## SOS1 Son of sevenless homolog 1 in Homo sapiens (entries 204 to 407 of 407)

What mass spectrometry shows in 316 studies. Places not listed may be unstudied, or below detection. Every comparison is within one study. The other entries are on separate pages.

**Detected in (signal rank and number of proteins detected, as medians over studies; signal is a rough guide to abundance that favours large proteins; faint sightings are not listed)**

- TT cells | no. 4800 of 8100 (1 study)
- hippocampal graft (Homo sapiens with Mus musculus) | no. 4800 of 7600 (1 study)
- articular chondrocytes | no. 4600 of 7200 (1 study)
- cancer-associated fibroblasts | no. 4400 of 6400 (1 study)
- LNCaP cells | no. 4300 of 6300 (2 studies, 4200 to 4500)
- urothelial cells (Homo sapiens with BK polyomavirus) | no. 4800 of 7500 (1 study)
- PEO1 cells | no. 4400 of 6300 (1 study)
- cultured cancer cells | no. 5000 of 8300 (1 study)
- pericytes (Homo sapiens with Human immunodeficiency virus 1 with Severe acute respiratory syndrome coronavirus 2) | no. 4400 of 6500 (1 study)
- MCF7 cells | no. 5000 of 8000 (7 studies, 3000 to 5700)
- KM12SM cells | no. 4500 of 6700 (1 study)
- LS1034 cells | no. 5000 of 7900 (1 study)
- colon organoids | no. 4900 of 7500 (1 study)
- colon goblet cells | no. 4600 of 6800 (1 study)
- placenta barrier model | no. 4700 of 7000 (1 study)
- PANC-1 cells | no. 5200 of 8400 (3 studies, 3700 to 5500)
- QBI-293 cells | no. 4800 of 7000 (1 study)
- SW1990 cells | no. 4800 of 7000 (1 study)
- RC-K8 cells | no. 5200 of 7800 (1 study)
- BLM cells | no. 5100 of 7700 (1 study)
- NCI-H2030 cells | no. 5300 of 7900 (1 study)
- prostate cancer cells | no. 5800 of 9600 (1 study)
- Ewing sarcoma cells | no. 5100 of 7300 (1 study)
- renal proximal tubular epithelial cells | no. 5200 of 7500 (1 study)
- H441 cells | no. 5300 of 7600 (1 study)
- NCI-H660 cells | no. 5900 of 9500 (1 study)
- COR-L24 cells | no. 5600 of 8500 (1 study)
- lung endothelial cells | no. 5700 of 8500 (1 study)
- SW480 cells | no. 5500 of 7900 (3 studies, 4800 to 5600)
- SK-MEL-147 cells | no. 5600 of 8000 (1 study)
- cardiac endothelial cells | no. 5800 of 8400 (1 study)
- LPS141 cells | no. 5700 of 8200 (1 study)
- blood outgrowth endothelial cells | no. 5800 of 8300 (1 study)
- liver endothelial cells | no. 5900 of 8400 (1 study)
- colorectal tumor | no. 6400 of 10000 (1 study)
- kidney endothelial cells | no. 5900 of 8500 (1 study)
- aortic endothelial cells | no. 6000 of 8600 (1 study)
- T-REx-293 cells | no. 6200 of 8900 (1 study)
- iPSC-derived cardiomyocytes | no. 7400 of 11000 (1 study)

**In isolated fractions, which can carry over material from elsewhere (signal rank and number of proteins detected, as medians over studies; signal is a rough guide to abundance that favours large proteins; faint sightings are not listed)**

- MOLM-14 cells, extracellular vesicles | no. 180 of 2800 (1 study)
- Huh7 cells, cytoplasm | no. 1700 of 5700 (1 study)

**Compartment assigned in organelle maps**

- cytosol | NCI-H1568 cells, NCI-H1975 cells, NCI-H727 cells, HEK293 cells, SGBS adipocytes, SGBS preadipocytes, iNeurons
- nucleus | U2OS cells, CFBE41o- cells

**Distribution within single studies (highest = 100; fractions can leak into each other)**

- pleura cancer cell lines 100, kidney cancer cell lines 81, stomach cancer cell lines 76, haematopoietic and lymphoid cancer cell lines 68, down to upper aerodigestive tract cancer cell lines 44
- RKO cells 100, HT-29 cells 61, induced pluripotent stem cells 56
- foreskin fibroblasts 100, embryoid bodies 92, embryonic stem cells 57
- UT-7 cells 100, SET-2 cells 26, ME-1 cells 14, EOL-1 cells 10, down to PL-21 cells 1
- TALL-104 cells 100, CCRF-HSB-2 cells 47, PEER cells 29, BE-13 cells 26, down to Jurkat cells 12
- fractions of MDA-MB-231 cells: large extracellular vesicles 100, small extracellular vesicles 9, motile vesicles 6, blebbisomes 6

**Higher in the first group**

- term vs second trimester gestation — extracellular vesicles isolated from human amniotic fluid — quantified only in Term (n=6)
- SARS-CoV-2 infection (24 h) vs mock — human Calu-3 cells — 1.3-fold (n=3)
- cortical organoids (IDMA medium) vs undifferentiated iPSCs — 10-week cortical organoids differentiated from human induced pluripotent stem cells vs human induced pluripotent stem cells (UCLiOO017-A-1 line) — 24-fold (n=3)
- cortical organoids (BrainPhys medium) vs undifferentiated iPSCs — 10-week cortical organoids differentiated from human induced pluripotent stem cells vs human induced pluripotent stem cells (UCLiOO017-A-1 line) — 24-fold (n=3)
- rosiglitazone vs solvent control — adipocytes differentiated in culture from stromal vascular fraction cells of human subcutaneous adipose tissue — 1.7-fold (n=7)
- embryoid body differentiation vs undifferentiated stem cells — embryoid bodies differentiated from human H9 embryonic stem cells vs human H9 embryonic stem cells — 1.5-fold (n=3)
- embryoid body differentiation vs undifferentiated stem cells — embryoid bodies differentiated from human HS980 embryonic stem cells vs human HS980 embryonic stem cells — 1.6-fold (n=3)
- HSV-1 infection 48 h vs 0 h — human gingival fibroblasts cultured in vitro — 2.1-fold (n=3)
- induced hepatocytes vs iPSCs, both control — induced hepatocytes differentiated from human iPSCs in culture vs human induced pluripotent stem cells — quantified only in iHep control (n=5)
- day 4 vs day 0 of neuronal differentiation — H9 human embryonic stem cells differentiating into induced neurons by NGN2 induction — 1.9-fold (n=2)
- day 6 vs day 0 of neuronal differentiation — H9 human embryonic stem cells differentiating into induced neurons by NGN2 induction — 2.3-fold (n=2)
- day 8 vs day 0 of neuronal differentiation — H9 human embryonic stem cells differentiating into induced neurons by NGN2 induction — 2.6-fold (n=2)
- day 10 vs day 0 of neuronal differentiation — H9 human embryonic stem cells differentiating into induced neurons by NGN2 induction — 2.7-fold (n=2)
- day 12 vs day 0 of neuronal differentiation — H9 human embryonic stem cells differentiating into induced neurons by NGN2 induction — 2.8-fold (n=2)
- day 7 of neuronal induction vs undifferentiated iPSCs — human iPSC-derived cells carrying doxycycline-inducible NGN2, cultured feeder-free — 2.4-fold (n=3)
- day 14 of neuronal induction vs undifferentiated iPSCs — human iPSC-derived cells carrying doxycycline-inducible NGN2, cultured feeder-free — 3.4-fold (n=3)
- iPSC-derived endothelial cells (day 21) vs undifferentiated iPSCs — human iPSC-derived endothelial cells vs human induced pluripotent stem cells — 2.6-fold (n=3)
- day 17 of differentiation vs day 0 — human induced pluripotent stem cells differentiated into keratinocytes in culture — 2.8-fold (n=5)
- day 3 of neuronal differentiation vs undifferentiated iPSCs — human KOLF2.1J iPSCs differentiated into neurons in culture — 2.3-fold (n=5)
- day 7 of neuronal differentiation vs undifferentiated iPSCs — human KOLF2.1J iPSCs differentiated into neurons in culture — 3-fold (n=5)
- day 10 of neuronal differentiation vs undifferentiated iPSCs — human KOLF2.1J iPSCs differentiated into neurons in culture — 3.6-fold (n=5)
- day 14 of neuronal differentiation vs undifferentiated iPSCs — human KOLF2.1J iPSCs differentiated into neurons in culture — 4.1-fold (n=5); this study has 2 more such comparisons
- day 21 of differentiation vs day 0 iPSCs — human Ff-I01 iPSCs differentiated into hepatocyte-like cells in 2D culture — 2.3-fold (n=3)
- day 15 of differentiation vs day 0, wild type — human LUHMES cells differentiated towards neurons in culture — 1.7-fold (n=3)
- palbociclib (7 days) vs DMSO, in serum-containing medium — human MDA-MB-231 breast cancer cells — 1.3-fold (n=2)
- day 120 vs day 40 in hSYN1::dTomato+ neurons — hSYN1::dTomato-positive cells FACS-sorted from telencephalic organoids grown from human H9 dual reporter stem cells — 1.5-fold (n=3)
- PC3 prostate cancer cells vs benign RWPE-1 cells, both in MEM — human PC3 prostate cancer cells vs human RWPE-1 benign prostate epithelial cells — 2.3-fold (n=3)
- day 8 vs day 0 of neuronal induction, 2D culture — human ReNcell neural stem cells differentiated into neurons — 1.6-fold (n=2)
- day 18 vs day 0 of neuronal induction, 2D culture — human ReNcell neural stem cells differentiated into neurons — 1.6-fold (n=2)
- day 8 vs day 0 of neuronal induction, 3D culture — human ReNcell neural stem cells differentiated into neurons — 1.3-fold (n=2)
- differentiated vs undifferentiated, wild type — human SH-SY5Y neuroblastoma cells — 2-fold (n=3)

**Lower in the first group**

- EBV infection (2 days) vs uninfected — primary B cells isolated from human peripheral blood and cultured — 1.5-fold (n=3)
- EBV infection (4 days) vs uninfected — primary B cells isolated from human peripheral blood and cultured — 1.9-fold (n=3)
- EBV infection (7 days) vs uninfected — primary B cells isolated from human peripheral blood and cultured — 2-fold (n=3)
- EBV infection (14 days) vs uninfected — primary B cells isolated from human peripheral blood and cultured — 1.7-fold (n=3)
- EBV infection (28 days) vs uninfected — primary B cells isolated from human peripheral blood and cultured — 1.6-fold (n=3)
- MG132 vs DMSO in complete medium — human HEK293T cells — 1.6-fold (n=4)
- MG132 vs DMSO in cysteine-free medium — human HEK293T cells — 1.9-fold (n=4)
- Torin2 (24 h) vs DMSO — human HMC3 microglial cells — 2.4-fold (n=3)
- iPSC 201B7 vs parental dermal fibroblasts — human induced pluripotent stem cells 201B7 vs human dermal fibroblasts HDF1388 in culture — 2.7-fold (n=3)
- imatinib-resistant ImR vs parental K562, both drug-free — human K562 chronic myeloid leukemia cells and their imatinib-resistant derivative ImR — 1.4-fold (n=4)
- tamoxifen-resistant (TAMR) vs parental, both serum-starved and unstimulated — human MCF7 breast cancer cells — 1.8-fold (n=3)
- 100 nM crenolanib vs DMSO control — extracellular vesicles secreted by human MOLM-14 acute myeloid leukemia cells — 2.8-fold (n=3)
- 10 nM crenolanib plus 50 nM HPI-1 vs DMSO control — extracellular vesicles secreted by human MOLM-14 acute myeloid leukemia cells — 2.5-fold (n=3)
- 5 uM brequinar (24 h) vs DMSO — human PaTu-8902 pancreatic cancer cells — 1.3-fold (n=3)
- 500 nM brequinar (7 days) vs DMSO — human PaTu-8902 pancreatic cancer cells — 1.5-fold (n=3)
- 5 uM brequinar (24 h) vs DMSO — human PaTu-8988T pancreatic cancer cells — 1.4-fold (n=3)
- 10 µM TBBPA vs DMSO (8 days) — in vitro differentiated human SGBS adipocytes — 2.2-fold (n=4)
- 2 days after wounding vs 1 day after wounding — full-thickness skin biopsies from leg wounds of healthy older adults — 1.3-fold (n=14)
- 7 days after wounding vs 1 day after wounding — full-thickness skin biopsies from leg wounds of healthy older adults — 1.5-fold (n=14)
- chronic vs acute stimulation at day 8 — in vitro stimulated primary human T cells — 3.5-fold (n=3)

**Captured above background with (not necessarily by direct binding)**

- PLK1-3HA pull-down vs control pull-down — anti-HA pull-downs from human cultured cells arrested in mitosis with nocodazole and treated with BI-2536 — quantified only in PLK1-3HA (n=6)

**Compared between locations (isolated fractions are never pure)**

- nucleus vs cytosol, resting cells — Homo sapiens CD4+ T cells — 4.8-fold lower (n=3)
- membrane/organelle fraction vs cytosol, resting cells — Homo sapiens CD4+ T cells — 2.5-fold lower (n=3)
- foreskin fibroblasts vs H9 embryonic stem cells — Homo sapiens — 1.6-fold higher (n=3)
- foreskin fibroblasts vs HS980 embryonic stem cells — Homo sapiens — 1.7-fold higher (n=3)
- RKO cells vs iPSCs — Homo sapiens — 1.8-fold higher (n=3)

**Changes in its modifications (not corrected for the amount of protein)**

- S1075 phosphorylation (Q07889): doxycycline-induced KRAS G12D vs vehicle — human iPSC-derived alveolar epithelial type 2 cells carrying doxycycline-inducible KRAS G12D — 1.3-fold lower (n=4)
- S1078 phosphorylation (Q07889): 10% serum (10 min) vs untreated — human DLD-1 cells — 6.9-fold lower (n=4)
- S1078 phosphorylation (Q07889): monkeypox virus infection (12 h) vs mock — human foreskin fibroblast HFF-1 cells — quantified only in mock 12 h (n=5)
- S1078 phosphorylation (Q07889): cisplatin for 24 h vs untreated, V5 control cells — human OVCAR5 ovarian cancer cells — 1.9-fold higher (n=4)
- S1078 phosphorylation (Q07889): cisplatin for 24 h vs untreated, V5-CT45 cells — human OVCAR5 ovarian cancer cells — 2.4-fold higher (n=4)
- S1082 phosphorylation (Q07889): 10% serum (10 min) vs untreated — human cardiac myocytes (HCM) in culture — 5.4-fold lower (n=4)
- S1082 phosphorylation (Q07889): 10% serum (10 min) vs untreated — human DLD-1 cells — 3.6-fold lower (n=4)
- S1082 phosphorylation (Q07889): 10% serum (10 min) vs untreated — human HaCaT cells — 2.9-fold higher (n=4)
- S1082 phosphorylation (Q07889): monkeypox virus infection (12 h) vs mock — human foreskin fibroblast HFF-1 cells — quantified only in mock 12 h (n=5)
- S1082 phosphorylation (Q07889): cisplatin for 24 h vs untreated, V5-CT45 cells — human OVCAR5 ovarian cancer cells — 2.9-fold higher (n=4)
- S1082 phosphorylation (Q07889): 2 µM rosiglitazone vs solvent control — differentiated human SGBS adipocytes at day 12 — 6.8-fold higher (n=4)
- S1134 phosphorylation (Q07889): SARS-CoV-2 infection (24 h) vs mock — human A549-ACE2 cells — 2.6-fold higher (n=3)
- S1134 phosphorylation (Q07889): CRP-XL (10 µg/ml, 5 min) vs resting — washed blood platelets from healthy adult volunteers — 3.2-fold higher (n=5)
- S1134 phosphorylation (Q07889): 10% serum (10 min) vs untreated — human BT-474 cells — 2-fold higher (n=4)
- S1134 phosphorylation (Q07889): 10% serum (10 min) vs untreated — human cardiac myocytes (HCM) in culture — 2.6-fold higher (n=4)
- S1134 phosphorylation (Q07889): bFGF (50 ng/ml, 5 min) vs PBS, both with DMSO pretreatment — human D425 medulloblastoma cells — 1.8-fold higher (n=3)
- S1134 phosphorylation (Q07889): bFGF (50 ng/ml, 5 min) vs PBS, both with Prostetin pretreatment — human D425 medulloblastoma cells — 1.8-fold higher (n=3)
- S1134 phosphorylation (Q07889): 10% serum (10 min) vs untreated — human DLD-1 cells — 6-fold higher (n=4)
- S1134 phosphorylation (Q07889): 10% serum (10 min) vs untreated — human HaCaT cells — 15-fold higher (n=4)
- S1134 phosphorylation (Q07889): 10% serum (10 min) vs untreated — human HepG2 cells — 3.2-fold higher (n=4)
- S1134 phosphorylation (Q07889): 10% serum (10 min) vs untreated — human MIA PaCa-2 cells — 1.8-fold higher (n=4)
- S1134 phosphorylation (Q07889): 10% serum (10 min) vs untreated — human ML-1 cells — 3.2-fold higher (n=4)
- S1134 phosphorylation (Q07889): okadaic acid vs untreated — human retinal pigment epithelial cells — 2.3-fold higher (n=3)
- S1134 phosphorylation (Q07889): DYRK1B-SFB overexpression (doxycycline, 36 h) vs DYRK1B control line — human RPE1 epithelial cells — 1.6-fold higher (n=2)
- S1134 phosphorylation (Q07889): insulin (10 nM, 15 min) vs unstimulated — human SH-SY5Y neuroblastoma cells, serum-starved for 4 h — 2.4-fold higher (n=5)
- S1134 phosphorylation (Q07889): IGF-1 (10 nM, 15 min) vs unstimulated — human SH-SY5Y neuroblastoma cells, serum-starved for 4 h — 2.9-fold higher (n=6)
- S1134 phosphorylation (Q07889): 1Ins analog (10 nM, 15 min) vs unstimulated — human SH-SY5Y neuroblastoma cells, serum-starved for 4 h — 3.4-fold higher (n=6)
- S1134 phosphorylation (Q07889): SCF (8 min) vs untreated — human skin-derived mast cells cultured from skin — quantified only in SCF 8 min (n=3)
- S1134 phosphorylation (Q07889): SCF (30 min) vs untreated — human skin-derived mast cells cultured from skin — quantified only in SCF 30 min (n=3)
- S1134 phosphorylation (Q07889): SCF (8 min) vs untreated — human skin-derived mast cells cultured from foreskin tissue — quantified only in SCF 8 min (n=3)
- S1134 phosphorylation (Q07889): SCF (30 min) vs untreated — human skin-derived mast cells cultured from foreskin tissue — quantified only in SCF 30 min (n=3)
- S1134 phosphorylation (Q07889): LB-100 (4 µM, 12 h) vs untreated — human SW-480 colorectal adenocarcinoma cells — 3.8-fold higher (n=4)
- S1134 and/or S1137 phosphorylation (Q07889): monkeypox virus infection (24 h) vs mock — human foreskin fibroblast HFF-1 cells — quantified only in MPXV 24 h (n=5)
- S1137 phosphorylation (Q07889): 10% serum (10 min) vs untreated — human HepG2 cells — 3.2-fold higher (n=4)
- S1137 phosphorylation (Q07889): USP7 inhibitor (4 h) vs untreated — human retinal pigment epithelial cells — 1.4-fold higher (n=2)
- S1137 phosphorylation (Q07889): okadaic acid vs untreated — human retinal pigment epithelial cells — 2.7-fold higher (n=3)
- S1137 phosphorylation (Q07889): SCF (8 min) vs untreated — human skin-derived mast cells cultured from skin — quantified only in SCF 8 min (n=3)
- S1137 phosphorylation (Q07889): SCF (30 min) vs untreated — human skin-derived mast cells cultured from skin — quantified only in SCF 30 min (n=3)
- S1137 phosphorylation (Q07889): SCF (8 min) vs untreated — human skin-derived mast cells cultured from foreskin tissue — quantified only in SCF 8 min (n=3)
- S1137 phosphorylation (Q07889): SCF (30 min) vs untreated — human skin-derived mast cells cultured from foreskin tissue — quantified only in SCF 30 min (n=3)
- S1161 phosphorylation (Q07889): 30 min anti-IgM stimulation vs unstimulated, both with DMSO solvent — human BL-2 Burkitt lymphoma cells — 2.8-fold higher (n=2)
- S1161 phosphorylation (Q07889): CRP-XL (10 µg/ml, 5 min) vs resting — washed blood platelets from healthy adult volunteers — 2.2-fold higher (n=5)
- S1161 phosphorylation (Q07889): 10% serum (10 min) vs untreated — human cardiac myocytes (HCM) in culture — 3.8-fold higher (n=4)
- S1161 phosphorylation (Q07889): 10% serum (10 min) vs untreated — human DLD-1 cells — 3.9-fold higher (n=4)
- S1161 phosphorylation (Q07889): MRTX1257 (72 h) vs DMSO — human NCI-H358 lung cancer cells — 1.8-fold lower (n=4)
- S1161 phosphorylation (Q07889): doxycycline-induced KRAS G12D vs vehicle — human iPSC-derived alveolar epithelial type 2 cells carrying doxycycline-inducible KRAS G12D — 1.7-fold higher (n=4)
- S1161 phosphorylation (Q07889): 10% serum (10 min) vs untreated — human ML-1 cells — 2-fold higher (n=4)
- S1161 phosphorylation (Q07889): vvDD-IL2 vaccinia virus infection vs mock — human PANC-1 pancreatic carcinoma cells — 1.5-fold higher (n=4)
- S1161 phosphorylation (Q07889): copanlisib (24 h) vs vehicle control (24 h) — human pancreatic ductal adenocarcinoma cells — 1.9-fold higher (n=3)
- S1161 phosphorylation (Q07889): DYRK1B-SFB overexpression (doxycycline, 36 h) vs DYRK1B control line — human RPE1 epithelial cells — 2.6-fold lower (n=2)
- S1166 phosphorylation (Q07889): vvDD-IL2 vaccinia virus infection vs mock — human PANC-1 pancreatic carcinoma cells — 1.5-fold lower (n=4)
- S1167 phosphorylation (Q07889): 30 min anti-IgM stimulation vs unstimulated, both with DMSO solvent — human BL-2 Burkitt lymphoma cells — 1.5-fold lower (n=2)
- S1167 phosphorylation (Q07889): orthochromatic stage vs polychromatophilic stage — FACS-sorted erythroid cells from in vitro differentiation of human CD34+ hematopoietic stem and progenitor cells — 4.3-fold lower (n=4)
- S1167 phosphorylation (Q07889): MRTX1257 (24 h) vs DMSO — human NCI-H358 lung cancer cells — 2.6-fold lower (n=4)
- S1167 phosphorylation (Q07889): 10% serum (10 min) vs untreated — human HaCaT cells — 2.2-fold lower (n=4)
- S1167 phosphorylation (Q07889): MRTX1257 (24 h) vs DMSO — human MIA PaCa-2 pancreatic cancer cells — 2.4-fold lower (n=4)
- S1167 phosphorylation (Q07889): MRTX1257 (24 h) vs DMSO — human SW837 colorectal cancer cells — 1.6-fold lower (n=4)
- S1167 phosphorylation (Q07889): 10 µM ALGERNON (72 h) vs untreated — human U251 glioblastoma cells — 1.6-fold higher (n=4)
- S1178 phosphorylation (Q07889): CRP-XL (10 µg/ml, 5 min) vs resting — washed blood platelets from healthy adult volunteers — 1.6-fold higher (n=5)
- S1178 phosphorylation (Q07889): 10% serum (10 min) vs untreated — human BT-474 cells — 2.7-fold higher (n=4)
- S1178 phosphorylation (Q07889): 10% serum (10 min) vs untreated — human DLD-1 cells — 3-fold higher (n=4)
- S1178 phosphorylation (Q07889): cisplatin for 24 h vs untreated, V5 control cells — human OVCAR5 ovarian cancer cells — quantified only in V5 untreated (n=4)
- S1178 phosphorylation (Q07889): trametinib (1 µM, 2 h) vs DMSO — human WM239a melanoma cells stably expressing BRAF V600E — 3.2-fold lower (n=4)
- S1205 phosphorylation (Q07889): 10% serum (10 min) vs untreated — human MIA PaCa-2 cells — 3.5-fold higher (n=4)
- S1210 phosphorylation (Q07889): hypoxia and glucose deprivation vs normoxia and glucose-replete — human 5637 bladder cancer cells — 2.5-fold lower (n=3)
- S1210 phosphorylation (Q07889): 10% serum (10 min) vs untreated — human cardiac myocytes (HCM) in culture — 23-fold lower (n=4)
- S1210 phosphorylation (Q07889): 10% serum (10 min) vs untreated — human ML-1 cells — 26-fold lower (n=4)
- S1210 phosphorylation (Q07889): 2 µM rosiglitazone vs solvent control — differentiated human SGBS adipocytes at day 12 — 23-fold higher (n=4)
- S1210 phosphorylation (Q07889): SCF (8 min) vs untreated — human skin-derived mast cells cultured from skin — quantified only in SCF 8 min (n=3)
- S1210 phosphorylation (Q07889): SCF (30 min) vs untreated — human skin-derived mast cells cultured from skin — quantified only in SCF 30 min (n=3)
- S1210 phosphorylation (Q07889): SCF (8 min) vs untreated — human skin-derived mast cells cultured from foreskin tissue — quantified only in SCF 8 min (n=3)
- S1210 phosphorylation (Q07889): SCF (30 min) vs untreated — human skin-derived mast cells cultured from foreskin tissue — quantified only in SCF 30 min (n=3)
- S1210 phosphorylation (Q07889): 4 days vs 0 min of differentiation — human pluripotent stem cells differentiating into cerebral organoids — 1.5-fold higher (n=4)
- S1210 phosphorylation (Q07889): 8 days vs 0 min of differentiation — human pluripotent stem cells differentiating into cerebral organoids — 1.6-fold higher (n=4)
- S1210 phosphorylation (Q07889): trametinib (1 µM, 2 h) vs DMSO — human WM239a melanoma cells stably expressing BRAF V600E — 2.9-fold higher (n=4)
- S1229 phosphorylation (Q07889): 10% serum (10 min) vs untreated — human BT-474 cells — 44-fold higher (n=4)
- S1229 phosphorylation (Q07889): 10% serum (10 min) vs untreated — human DLD-1 cells — 5.2-fold higher (n=4)
- S1229 phosphorylation (Q07889): 10% serum (10 min) vs untreated — human HaCaT cells — 9.7-fold higher (n=4)
- S1229 phosphorylation (Q07889): 10% serum (10 min) vs untreated — human MIA PaCa-2 cells — 2.7-fold higher (n=4)
- S1229 phosphorylation (Q07889): 10% serum (10 min) vs untreated — human ML-1 cells — 4.8-fold higher (n=4)
- S1265 phosphorylation (Q07889): 10% serum (10 min) vs untreated — human BT-474 cells — 4.8-fold lower (n=4)
- S1265 phosphorylation (Q07889): 10% serum (10 min) vs untreated — human cardiac myocytes (HCM) in culture — 18-fold lower (n=4)
- S1265 phosphorylation (Q07889): 10% serum (10 min) vs untreated — human DLD-1 cells — 5.2-fold lower (n=4)
- S1265 phosphorylation (Q07889): 10% serum (10 min) vs untreated — human HaCaT cells — 120-fold lower (n=4)
- S1265 phosphorylation (Q07889): 10% serum (10 min) vs untreated — human HepG2 cells — 2.1-fold lower (n=4)
- S1265 phosphorylation (Q07889): 10% serum (10 min) vs untreated — human MIA PaCa-2 cells — 17-fold lower (n=4)
- S1265 phosphorylation (Q07889): 10% serum (10 min) vs untreated — human ML-1 cells — 240-fold lower (n=4)
- S1275 phosphorylation (Q07889): DYRK1A(WT)-SFB overexpression vs parental — human RPE-1 retinal pigment epithelial cells — 1.3-fold higher (n=4)
- S1275 phosphorylation (Q07889): kinase-dead DYRK1A(K188R)-SFB vs wild-type DYRK1A-SFB overexpression — human RPE-1 retinal pigment epithelial cells — 1.4-fold lower (n=4)
- S1275 phosphorylation (Q07889): 2 µM rosiglitazone vs solvent control — differentiated human SGBS adipocytes at day 12 — 30-fold higher (n=4)
- S1275 phosphorylation (Q07889): 4 days vs 0 min of differentiation — human pluripotent stem cells differentiating into cerebral organoids — 1.4-fold higher (n=4)
- S1275 phosphorylation (Q07889): 8 days vs 0 min of differentiation — human pluripotent stem cells differentiating into cerebral organoids — 1.4-fold higher (n=4)
- S1332 phosphorylation (Q07889): 10% serum (10 min) vs untreated — human cardiac myocytes (HCM) in culture — 15-fold lower (n=4)
- S401 phosphorylation (Q07889): 30 min anti-IgM stimulation vs unstimulated, both with DMSO solvent — human BL-2 Burkitt lymphoma cells — 1.7-fold higher (n=2)
- S582 phosphorylation (Q07889): kinase-dead DYRK1A(K188R)-SFB vs wild-type DYRK1A-SFB overexpression — human RPE-1 retinal pigment epithelial cells — 1.7-fold lower (n=4)
- T1263 phosphorylation (Q07889): 10% serum (10 min) vs untreated — human BT-474 cells — 3.5-fold higher (n=4)
- T1263 phosphorylation (Q07889): 10% serum (10 min) vs untreated — human cardiac myocytes (HCM) in culture — 3.5-fold lower (n=4)
- T1263 phosphorylation (Q07889): trametinib (1 µM, 2 h) vs DMSO — human WM239a melanoma cells stably expressing BRAF V600E — 5.1-fold lower (n=4)